## Mus musculus Ankyrin repeat domain-containing protein 40 (Ankrd40)

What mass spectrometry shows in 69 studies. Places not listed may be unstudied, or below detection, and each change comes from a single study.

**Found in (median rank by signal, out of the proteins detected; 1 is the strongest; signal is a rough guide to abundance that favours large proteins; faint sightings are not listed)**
* gonadal white adipocytes — rank 1800 of 7600 (1 study)
* muscle stem cells — rank 2900 of 6900 (1 study)
* glomeruli — rank 3600 of 9700 (1 study)
* pancreas — rank 3300 of 7900 (1 study)
* sciatic nerve — rank 3100 of 7000 (3 studies, 3100 to 4600)
* kidney — rank 3400 of 6800 (3 studies, 2900 to 5300)
* induced regulatory T cells — rank 2500 of 3800 (1 study)
* brown adipose tissue — rank 3500 of 7000 (2 studies)
* MIN6 cells — rank 4000 of 8300 (1 study)
* visceral adipose tissue — rank 4100 of 8700 (1 study)
* embryonic fibroblasts — rank 4000 of 8200 (3 studies, 2500 to 5000)
* subcutaneous adipose tissue — rank 4200 of 8700 (1 study)
* Hepa 1-6 cells — rank 3700 of 6100 (2 studies, 2400 to 5100)
* lung — rank 4300 of 7900 (7 studies, 3100 to 5800)
* glomerulus — rank 4200 of 7400 (2 studies, 3800 to 4600)
* liver — rank 4600 of 8600 (7 studies, 2900 to 5400)
* prefrontal cortex — rank 3900 of 6200 (1 study)
* epididymal white adipose tissue — rank 3900 of 6100 (2 studies, 3100 to 4700)
* adipose tissue — rank 4100 of 6500 (1 study)
* retina — rank 4200 of 6900 (2 studies, 3900 to 4600)
* γδT17 cells — rank 4000 of 6100 (1 study)
* neural progenitor cells — rank 4100 of 6300 (1 study)
* cortical astrocytes — rank 4200 of 6500 (1 study)
* spinal cord stem cell cultures — rank 4600 of 7700 (1 study)
* dorsal root ganglion — rank 5000 of 8800 (2 studies)
* podocytes — rank 4600 of 7400 (1 study)
* NSC-34 cells — rank 4300 of 6300 (1 study)
* neuroblastoma tumor — rank 4900 of 8200 (2 studies, 3100 to 6800)
* small intestine — rank 4500 of 6900 (1 study)
* lung fibroblasts — rank 4700 of 7100 (1 study)
* colon epithelial cells — rank 4900 of 7700 (1 study)
* microglia — rank 4700 of 7000 (1 study)
* testis — rank 5600 of 9500 (2 studies, 5500 to 5600)
* fibroblasts — rank 5200 of 7900 (1 study)
* ovary — rank 5200 of 7900 (1 study)
* cerebral cortex — rank 5600 of 8600 (1 study)
* brain — rank 6100 of 9900 (1 study)
* hippocampal neurons — rank 5500 of 8000 (1 study)

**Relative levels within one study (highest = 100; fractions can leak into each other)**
* sciatic nerve 100, dorsal root ganglion 31, dorsal spinal cord 30

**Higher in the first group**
* anti-CD40 (40 h) vs naive, in B cells purified from lymph nodes of adult C57BL/6 mice: quantified only in CD40 (n=3)
* Compound 27 Elovl1 inhibitor (5 days) vs vehicle, in cytoplasmic fraction of bone marrow cells from INR leukemic mice co-cultured with bone marrow endothelial cells: 1.8× (n=3)
* CD3/CD28 activation for 24 h vs non-stimulated, empty vector, in primary CD4+ T cells from mice transduced with an empty vector: 1.8× (n=4)
* CD3/CD28 activation for 48 h vs non-stimulated, empty vector, in primary CD4+ T cells from mice transduced with an empty vector: 1.9× (n=4)
* CMTR1 conditional knockout (Emx1-Cre) vs wild type, in hippocampus of 10-week-old male mice: 1.3× (n=4)
* high-fat diet-induced obesity vs chow-fed control, in inguinal white adipose tissue of adult male C57BL/6J mice: 5.7× (n=5)
* hepatocyte Tsc1 knockout with RagA GTP vs wild type, in livers of adult female mice after 24 h fasting: 1.5× (n=4)
* high-fat diet vs normal chow diet, in liver of mice: 1.6× (n=8)
* tirapazamine-resistant subline (kept in 5 µM tirapazamine) vs parental line, in mouse MH22a hepatoma cells: 1.5× (n=3)
* zygotene vs leptotene spermatocytes, in sorted male germ cells from mouse testis: 2.6× (n=3)

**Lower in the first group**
* wild-type C. rodentium-attached cells (6 dpi) vs uninfected, in EpCAM+ colonic epithelial cells sorted from distal colon of C57BL/6 mice: 1.7× (n=3)
* CRM12 C. rodentium-attached cells (6 dpi) vs uninfected, in EpCAM+ colonic epithelial cells sorted from distal colon of C57BL/6 mice: 1.6× (n=3)
* NMDA-induced chemical LTD vs untreated, in primary cortical neurons cultured from E16.5 C57BL/6 mouse embryos: 1.3× (n=4)
* CYLD-deficient vs wild-type, day 3 of reprogramming, in mouse embryonic fibroblasts and early iPSC colonies during reprogramming with Yamanaka factors: 2.3× (n=3)
* day 3 vs day 0 of reprogramming, wild-type, in mouse embryonic fibroblasts and early iPSC colonies during reprogramming with Yamanaka factors: 3.4× (n=3)
* day 3 vs day 0 of reprogramming, CYLD-deficient, in mouse embryonic fibroblasts and early iPSC colonies during reprogramming with Yamanaka factors: 3.1× (n=3)
* ethanol vs untreated, in wild-type cells, in mouse kidney medullary (KM) cells: quantified only in WT untreated (n=3)
* 24 h 2D culture of primary hepatocytes vs whole liver, in primary hepatocytes isolated from liver of adult male C57BL/6NTac mice and 2D-cultured vs liver of adult male C57BL/6NTac mice: 2.5× (n=8)
* 14-week-old vs 4-week-old females, in sciatic nerve of C57BL/6J mice: 1.5× (n=3)
* early diplotene vs late pachytene spermatocytes, in sorted male germ cells from mouse testis: 2.6× (n=3)

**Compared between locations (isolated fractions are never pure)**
* lung vs liver, ZT10, in Mus musculus nuclear extract: 3.9× higher (n=3)